**Proteome of peripheral blood leukocytes from people with psoriasis, held at room temperature [1-222 of 6439]**

Blood was drawn from people with active mild-to-moderate psoriasis who had no clinical signs of atherosclerosis. Red cells were lysed, and the circulating white cells and platelets were pelleted and kept at room temperature before lysis. Psoriasis is a Th1/Th17-driven skin disease with systemic inflammation and a raised risk of cardiovascular disease.

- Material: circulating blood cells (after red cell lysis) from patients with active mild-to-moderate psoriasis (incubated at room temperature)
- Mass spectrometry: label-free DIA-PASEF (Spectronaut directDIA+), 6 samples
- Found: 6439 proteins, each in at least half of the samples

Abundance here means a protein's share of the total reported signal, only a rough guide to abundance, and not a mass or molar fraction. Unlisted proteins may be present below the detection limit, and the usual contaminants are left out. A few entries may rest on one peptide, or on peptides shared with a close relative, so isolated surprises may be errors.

- ACTB – Actin, cytoplasmic 1; 3.3%
- HBB – Hemoglobin subunit beta; 3.1%
- LTF – Lactotransferrin; 2.3%
- DEFA3 – Neutrophil defensin 3; 2.1%
- H1-4 – Histone H1.4; 1.5%
- MPO – Myeloperoxidase; 1.5%
- S100A8 – Protein S100-A8; 1.4%
- LCP1 – Plastin-2; 1.4%
- VIM – Vimentin; 1.3%
- AZU1 – Azurocidin; 1.2%
- H2BC12/H2BC12L/H2BC5/… – Histone H2B type 1-K; 1.1%
- H4C1 – Histone H4; 1.1%
- HBA1 – Hemoglobin subunit alpha; 1.1%
- H1-5 – Histone H1.5; 1.1%
- PFN1 – Profilin-1; 1%
- GAPDH – Glyceraldehyde-3-phosphate dehydrogenase; 0.92%
- CORO1A – Coronin-1A; 0.75%
- ELANE – Neutrophil elastase; 0.74%
- S100A9 – Protein S100-A9; 0.74%
- PRTN3 – Myeloblastin; 0.73%
- CAMP – Cathelicidin antimicrobial peptide; 0.73%
- RPS27A – Ubiquitin-ribosomal protein eS31 fusion protein; 0.69%
- GSN – Gelsolin; 0.66%
- RNASE3 – Eosinophil cationic protein; 0.65%
- ALDOA – Fructose-bisphosphate aldolase A; 0.61%
- LYZ – Lysozyme C; 0.61%
- LDHA – L-lactate dehydrogenase A chain; 0.58%
- MMP9 – Matrix metalloproteinase-9; 0.56%
- MNDA – Myeloid cell nuclear differentiation antigen; 0.54%
- RDX – Radixin; 0.54%
- ENO1 – Alpha-enolase; 0.52%
- MYL6 – Myosin light polypeptide 6; 0.52%
- TPI1 – Triosephosphate isomerase; 0.51%
- PKM – Pyruvate kinase; 0.51%
- BPI – Bactericidal permeability-increasing protein; 0.48%
- CTSG – Cathepsin G; 0.48%
- S100P – Protein S100-P; 0.47%
- LCN2 – Neutrophil gelatinase-associated lipocalin; 0.46%
- YWHAZ – 14-3-3 protein zeta/delta; 0.46%
- ANXA1 – Annexin A1; 0.45%
- MSN – Moesin; 0.44%
- A0A8I5KW61 – C-X-C motif chemokine; 0.44%
- HBD – Hemoglobin subunit delta; 0.42%
- PPIA – Peptidyl-prolyl cis-trans isomerase A; 0.42%
- ANXA3 – Annexin A3; 0.41%
- CDC42 – Cell division control protein 42 homolog; 0.4%
- CAP1 – Adenylyl cyclase-associated protein 1; 0.38%
- CAT – Catalase; 0.38%
- TPM3 – Tropomyosin 3; 0.38%
- S100A11 – Protein S100-A11; 0.38%
- TALDO1 – Transaldolase; 0.37%
- ALB – Albumin; 0.36%
- PGK1 – Phosphoglycerate kinase 1; 0.36%
- GCA – Grancalcin; 0.35%
- FLNA – Filamin-A; 0.35%
- PGD – 6-phosphogluconate dehydrogenase, decarboxylating; 0.33%
- RAC2 – Rac family small GTPase 2; 0.33%
- RHOA – Transforming protein RhoA; 0.32%
- ITGB2 – Integrin beta-2; 0.31%
- MYL12B/MYL12A – Myosin regulatory light chain 12B; 0.31%
- SERPINB1 – Leukocyte elastase inhibitor; 0.3%
- ACTN1 – Alpha-actinin-1; 0.3%
- ITGAM – Integrin alpha-M; 0.3%
- PDIA3 – Protein disulfide-isomerase A3; 0.29%
- TXN – Thioredoxin; 0.28%
- PRDX6 – Peroxiredoxin-6; 0.28%
- GSTP1 – Glutathione S-transferase P; 0.28%
- ANXA6 – Annexin A6; 0.28%
- CLIC1 – Chloride intracellular channel protein 1; 0.26%
- YWHAB – 14-3-3 protein beta/alpha; 0.25%
- P4HB – Protein disulfide-isomerase; 0.25%
- ARHGDIB – Rho GDP-dissociation inhibitor 2; 0.25%
- GSTO1 – Glutathione S-transferase omega-1; 0.25%
- PSAP – Prosaposin; 0.25%
- PRDX5 – Peroxiredoxin-5, mitochondrial; 0.24%
- RAP1B – Ras-related protein Rap-1b; 0.24%
- HMGB2 – High mobility group protein B2; 0.24%
- HSPA8 – Heat shock cognate 71 kDa protein; 0.24%
- WDR1 – WD repeat-containing protein 1; 0.23%
- MYH9 – Myosin-9; 0.23%
- TLN1 – Talin-1; 0.23%
- HSPA1A/HSPA1B – Heat shock 70 kDa protein 1A; 0.22%
- H2BC20P/H2BC19P – Putative histone H2B type 2-C; 0.21%
- ARPC5 – Actin-related protein 2/3 complex subunit 5; 0.21%
- ACTR3 – Actin-related protein 3; 0.21%
- GNAI2 – Guanine nucleotide-binding protein G(i) subunit alpha-2; 0.2%
- LTA4H – Leukotriene A-4 hydrolase; 0.19%
- HSP90AA1 – Heat shock protein HSP 90-alpha; 0.19%
- EEF1A1/EEF1A1P5 – Elongation factor 1-alpha 1; 0.19%
- YWHAE – 14-3-3 protein epsilon; 0.19%
- HMGB1 – High mobility group protein B1; 0.19%
- S100A4 – Protein S100-A4; 0.19%
- TKT – Transketolase; 0.19%
- PRDX1 – Peroxiredoxin-1; 0.18%
- TPM4 – Tropomyosin 4; 0.18%
- CALM1/CALM2/CALM3 – Calmodulin-1; 0.18%
- PSME1 – Proteasome activator complex subunit 1; 0.18%
- HP – Haptoglobin; 0.18%
- ARPC2 – Actin-related protein 2/3 complex subunit 2; 0.18%
- G6PD – Glucose-6-phosphate 1-dehydrogenase; 0.18%
- SH3BGRL3 – SH3 domain-binding glutamic acid-rich-like protein 3; 0.18%
- ACTR2 – Actin-related protein 2; 0.18%
- CA1 – Carbonic anhydrase 1; 0.17%
- MDH1 – Malate dehydrogenase, cytoplasmic; 0.17%
- CEACAM1 – Cell adhesion molecule CEACAM1; 0.17%
- RNASE2 – Non-secretory ribonuclease; 0.17%
- ARPC4 – Actin-related protein 2/3 complex subunit 4; 0.17%
- HNRNPA2B1 – Heterogeneous nuclear ribonucleoproteins A2/B1; 0.17%
- TAGLN2 – Transgelin-2; 0.16%
- PGAM1 – Phosphoglycerate mutase 1; 0.16%
- CALR – Calreticulin; 0.16%
- BASP1 – Brain acid soluble protein 1; 0.16%
- VCL – Vinculin; 0.16%
- LMNB1 – Lamin-B1; 0.15%
- MMP8 – Neutrophil collagenase; 0.15%
- OLFM4 – Olfactomedin-4; 0.15%
- GPI – Glucose-6-phosphate isomerase; 0.15%
- RAN – GTP-binding nuclear protein Ran; 0.15%
- PADI4 – Protein-arginine deiminase type-4; 0.14%
- CAPZB – F-actin-capping protein subunit beta; 0.14%
- SLC4A1 – Band 3 anion transport protein; 0.14%
- FERMT3 – Fermitin family homolog 3; 0.14%
- TUBA1B – Tubulin alpha-1B chain; 0.14%
- TMSB4X – Thymosin beta-4; 0.14%
- ACTN4 – Alpha-actinin-4; 0.13%
- CYBB – NADPH oxidase 2; 0.13%
- RAB7A – Ras-related protein Rab-7a; 0.13%
- RAB11B – Ras-related protein Rab-11B; 0.13%
- ANXA5 – Annexin A5; 0.13%
- PGAM4 – Probable phosphoglycerate mutase 4; 0.13%
- RAB27A – Ras-related protein Rab-27A; 0.13%
- CANX – Calnexin; 0.12%
- HMGN2 – Non-histone chromosomal protein HMG-17; 0.12%
- H3-7 – Histone H3-7; 0.12%
- NCF2 – Neutrophil cytosol factor 2; 0.12%
- CAPG – Macrophage-capping protein; 0.12%
- H1-2 – Histone H1.2; 0.11%
- IQGAP1 – Ras GTPase-activating-like protein IQGAP1; 0.11%
- CAPZA2 – F-actin-capping protein subunit alpha-2; 0.11%
- RETN – Resistin; 0.11%
- MDH2 – Malate dehydrogenase, mitochondrial; 0.11%
- UGP2 – UTP--glucose-1-phosphate uridylyltransferase; 0.11%
- GSR – Glutathione reductase, mitochondrial; 0.11%
- ATP5F1A – ATP synthase F(1) complex subunit alpha, mitochondrial; 0.11%
- PYGL – Glycogen phosphorylase, liver form; 0.11%
- APMAP – Adipocyte plasma membrane-associated protein; 0.11%
- VCP – Transitional endoplasmic reticulum ATPase; 0.11%
- VAT1 – Synaptic vesicle membrane protein VAT-1 homolog; 0.1%
- CRISP3 – Cysteine-rich secretory protein 3; 0.099%
- SH3BGRL – Adapter SH3BGRL; 0.099%
- CNN2 – Calponin-2; 0.098%
- RNH1 – Ribonuclease inhibitor; 0.096%
- B2M – Beta-2-microglobulin; 0.096%
- LDHB – L-lactate dehydrogenase B chain; 0.095%
- EFHD2 – EF-hand domain-containing protein D2; 0.094%
- HSP90AB1 – Heat shock protein HSP 90-beta; 0.094%
- MACROH2A1 – Core histone macro-H2A.1; 0.094%
- STMN1 – Stathmin; 0.093%
- ANXA11 – Annexin A11; 0.093%
- HSPA5 – Endoplasmic reticulum chaperone BiP; 0.092%
- PRDX2 – Peroxiredoxin-2; 0.092%
- TLN2 – Talin-2; 0.092%
- C10orf67 – Uncharacterized protein C10orf67, mitochondrial; 0.091%
- CPNE3 – Copine-3; 0.091%
- ARHGDIA – Rho GDP-dissociation inhibitor 1; 0.09%
- HNRNPC – Heterogeneous nuclear ribonucleoproteins C1/C2; 0.09%
- ITGA2B – Integrin alpha-IIb; 0.088%
- IGHG1 – Immunoglobulin heavy constant gamma 1; 0.088%
- HSPE1 – 10 kDa heat shock protein, mitochondrial; 0.087%
- CSTB – Cystatin-B; 0.087%
- SERPINB10 – Serpin B10; 0.085%
- PYGB – Glycogen phosphorylase, brain form; 0.085%
- PCBP1 – Poly(rC)-binding protein 1; 0.085%
- ERP29 – Endoplasmic reticulum resident protein 29; 0.084%
- SUMO3 – Small ubiquitin-related modifier 3; 0.084%
- CFL1 – Cofilin-1; 0.083%
- H1-10 – Histone H1.10; 0.083%
- UBE2D3/UBE2D2 – Ubiquitin-conjugating enzyme E2 D3; 0.083%
- ARF1 – ADP-ribosylation factor; 0.083%
- PPIB – Peptidyl-prolyl cis-trans isomerase B; 0.083%
- ACTN3 – Alpha-actinin-3; 0.082%
- PLBD1 – Phospholipase B-like 1; 0.082%
- PTPRC – Receptor-type tyrosine-protein phosphatase C; 0.081%
- PSME2 – Proteasome activator complex subunit 2; 0.081%
- HNRNPA1 – Heterogeneous nuclear ribonucleoprotein A1; 0.081%
- ZYX – Zyxin; 0.08%
- STOM – Stomatin; 0.08%
- NAMPT – Nicotinamide phosphoribosyltransferase; 0.078%
- GNB1 – Guanine nucleotide-binding protein G(I)/G(S)/G(T) subunit beta-1; 0.078%
- HLA-C – HLA class I histocompatibility antigen, C alpha chain; 0.078%
- HSP90B1 – Endoplasmin; 0.077%
- ANP32A – Acidic leucine-rich nuclear phosphoprotein 32 family member A; 0.077%
- UBA1 – Ubiquitin-like modifier-activating enzyme 1; 0.077%
- PTPN6 – Tyrosine-protein phosphatase non-receptor type 6; 0.077%
- ACTA2 – Actin, aortic smooth muscle; 0.077%
- HNRNPK – Heterogeneous nuclear ribonucleoprotein K; 0.076%
- EEF2 – Elongation factor 2; 0.075%
- NPC2 – NPC intracellular cholesterol transporter 2; 0.074%
- RAB5C – Ras-related protein Rab-5C; 0.074%
- HNRNPU – Heterogeneous nuclear ribonucleoprotein U; 0.074%
- HK3 – Hexokinase-3; 0.073%
- GLIPR2 – Golgi-associated plant pathogenesis-related protein 1; 0.072%
- STIP1 – Stress-induced-phosphoprotein 1; 0.072%
- GLRX – Glutaredoxin-1; 0.072%
- CAPN1 – Calpain-1 catalytic subunit; 0.071%
- CS – Citrate synthase, mitochondrial; 0.071%
- LAMP2 – Lysosome-associated membrane glycoprotein 2; 0.071%
- GDI2 – Rab GDP dissociation inhibitor beta; 0.07%
- TUBB – Tubulin beta chain; 0.07%
- PNP – Purine nucleoside phosphorylase; 0.069%
- ANXA2 – Annexin A2; 0.069%
- PPP1CB – Serine/threonine-protein phosphatase PP1-beta catalytic subunit; 0.069%
- LAMP1 – Lysosome-associated membrane glycoprotein 1; 0.069%
- ARG1 – Arginase-1; 0.068%
- CDA – Cytidine deaminase; 0.068%
- CPPED1 – Serine/threonine-protein phosphatase CPPED1; 0.068%
- NME1-NME2 – Nucleoside diphosphate kinase; 0.068%
- NCF4 – Neutrophil cytosol factor 4; 0.068%
- PADI2 – Protein-arginine deiminase type-2; 0.067%
- ATP5F1B – ATP synthase F(1) complex subunit beta, mitochondrial; 0.067%
- HBE1 – Hemoglobin subunit epsilon; 0.067%
- ARPC1B – Actin-related protein 2/3 complex subunit 1B; 0.067%

As in any leukocyte preparation dominated by neutrophils, granule proteins such as lactotransferrin, defensin 3, myeloperoxidase, azurocidin and elastase rank near the top. Haemoglobin beta ranks second, so red cells were not fully removed in these samples. The eosinophil cationic protein marks the eosinophils present in the preparation.